PLG (Plasminogen), Sus scrofa

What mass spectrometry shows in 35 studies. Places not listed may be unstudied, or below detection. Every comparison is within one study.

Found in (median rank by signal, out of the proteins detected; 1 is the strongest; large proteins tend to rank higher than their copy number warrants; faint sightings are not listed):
- blood plasma  #30 of 1000 (1 study)
- cerebrospinal fluid  #41 of 740 (1 study)
- blood serum  #34 of 320 (1 study)
- lung upper lobe  #170 of 2900 (1 study)
- right atrium  #280 of 5200 (1 study)
- lung lower lobe  #250 of 3200 (1 study)
- endometrium  #370 of 5100 (1 study)
- breast  #250 of 2200 (1 study)
- left ventricle  #380 of 5000 (1 study)
- right ventricle  #420 of 5000 (1 study)
- left atrium  #440 of 5200 (1 study)
- pituitary gland  #490 of 6400 (1 study)
- adenohypophysis  #320 of 2600 (1 study)
- liver  #460 of 3700 (2 studies, 420 to 500)
- artery  #380 of 2100 (1 study)
- lung  #610 of 4200 (2 studies, 310 to 900)
- lung  #580 of 2800 (2 studies, 530 to 630)
- heart  #490 of 1700 (3 studies, 470 to 530)
- liver  #480 of 1500 (1 study)
- cecum  #750 of 3500 (1 study)
- skeletal muscle  #650 of 2100 (3 studies, 420 to 930)
- skeletal muscle (upper arm)  #640 of 1600 (1 study)
- skeletal muscle (thigh)  #680 of 1700 (1 study)
- proximal colon  #1000 of 3500 (1 study)
- small intestine submucosa  #700 of 1300 (1 study)
- pancreas  #1600 of 6500 (2 studies, 1500 to 1700)
- heart  #830 of 1400 (1 study)
- heart left ventricle  #1100 of 2400 (2 studies, 520 to 1800)
- fermented sausage (Sus scrofa with Lactococcus lactis)  #1300 of 1900 (1 study)
- kidney  #2100 of 3300 (1 study)

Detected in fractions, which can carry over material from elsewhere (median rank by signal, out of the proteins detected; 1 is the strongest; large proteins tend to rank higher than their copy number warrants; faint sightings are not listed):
- blood plasma, depleted of abundant proteins  #34 of 620 (2 studies, 32 to 35)
- blood serum, depleted of abundant proteins  #40 of 390 (1 study)
- heart, extracellular matrix  #47 of 530 (1 study)
- small intestine, decellularized extracellular matrix  #49 of 220 (1 study)
- stomach, decellularized extracellular matrix  #140 of 660 (1 study)
- liver, microsomes  #340 of 1800 (1 study)
- breast, decellularized extracellular matrix  #360 of 1300 (1 study)
- artery, decellularized extracellular matrix  #540 of 2400 (1 study)

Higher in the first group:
- jejunum of 7-day-old piglets; PEDV infection vs uninfected control: 1.5-fold (n=7)

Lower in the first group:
- adenohypophysis of 6-month-old pigs; GHR knockout vs wild type: 1.7-fold (n=4)
- blood plasma of female Yorkshire pigs depleted of abundant proteins, 36 h into the experiment; abdominal sepsis with early APRV vs sham laparotomy: 1.7-fold (n=4)
- lung biopsies of anaesthetised Yorkshire pigs; endpoint after lavage and harmful ventilation vs before injury: 3.7-fold (n=2)